**FMP10, Uncharacterized mitochondrial membrane protein FMP10, Saccharomyces cerevisiae**

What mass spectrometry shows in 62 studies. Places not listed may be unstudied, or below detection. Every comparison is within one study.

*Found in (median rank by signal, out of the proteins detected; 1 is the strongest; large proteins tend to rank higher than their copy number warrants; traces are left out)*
colonies — no. 1300 of 2500 (1 study)
cultured cells — no. 1600 of 3500 (43 studies, middle half 1100 to 2100)
meiotic cells — no. 1400 of 2600 (1 study)

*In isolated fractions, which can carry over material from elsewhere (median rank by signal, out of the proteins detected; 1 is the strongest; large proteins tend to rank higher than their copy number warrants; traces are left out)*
cultured cells, mitochondria — no. 320 of 2600 (7 studies, 130 to 560)
cultured cells, ER membranes, Rtn1 immunoisolation — no. 440 of 2300 (1 study)
cultured cells, ER membranes, Elo3 immunoisolation — no. 420 of 2100 (1 study)
cultured cells, vacuolar membrane — no. 740 of 2600 (1 study)
cultured cells, carbonate-washed membranes — no. 830 of 2900 (1 study)
cultured cells, 3,000 g pellet — no. 1100 of 3900 (1 study)

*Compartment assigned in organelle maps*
mitochondrion — yeast cells

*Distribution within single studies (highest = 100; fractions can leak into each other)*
fractions of cultured cells: carbonate-washed membranes 100, ER membranes, Rtn1 immunoisolation 92, crude membranes 45, whole 30
fractions of cultured cells: 3,000 g pellet 100, 1,000 g pellet 80, 6,000 g pellet 28, 12,000 g pellet 4

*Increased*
BY4741 yeast cells; NatB catalytic subunit (naa20) knockout vs wild type, both in synthetic complete medium at 30 °C: 1.8× (n=4)
Saccharomyces cerevisiae cells; ethanol vs glucose as carbon source, wild type: 3.1× (n=4)

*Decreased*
Saccharomyces cerevisiae cells; Hsf1 depletion with Msn2/Msn4 deletion vs wild type, at 37 °C for 60 min: 2.4× (n=3)
Saccharomyces cerevisiae cells; 2 h recovery vs YPE growth, wild type: 1.7× (n=3)
Saccharomyces cerevisiae BY4741 yeast cells; spe1 deletion vs wild type, both under 6 h nitrogen starvation: 1.6× (n=4)
clarified lysate of Saccharomyces cerevisiae BY4742 cells from log-phase culture; desiccated and rehydrated soluble fraction vs total lysate: quantified only in total lysate (n=3)

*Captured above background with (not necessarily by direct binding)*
GFP-Trap pull-downs from baker's yeast cells; Pwp2-GFP pull-down vs GFP alone, both with empty vector: 2.1× (n=4)
GFP-Trap pull-downs from baker's yeast cells; Utp18-GFP pull-down vs GFP alone, both with empty vector: 2.1× (n=4)
Protein A affinity purifications from Saccharomyces cerevisiae mitochondria; Mic60-PA pull-down vs untagged wild-type control: 15× (n=4)
Psd1-His containing complexes from mitochondria of Saccharomyces cerevisiae; Psd1-His vs untagged wild type: 6.9× (n=4)
streptavidin pull-downs of biotinylated proteins from isolated mitochondria of Saccharomyces cerevisiae; intermembrane space APEX vs no APEX, wild type: 19× (n=4)

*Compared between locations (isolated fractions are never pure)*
Saccharomyces cerevisiae cells expressing Elo3 bait grown in SCD complete medium; Elo3-isolated ER membranes vs whole cell lysate: 6.2× higher (n=3)
Saccharomyces cerevisiae cells expressing Rtn1 bait grown in SCD complete medium; Rtn1-isolated ER membranes vs whole cell lysate: 6.5× higher (n=3)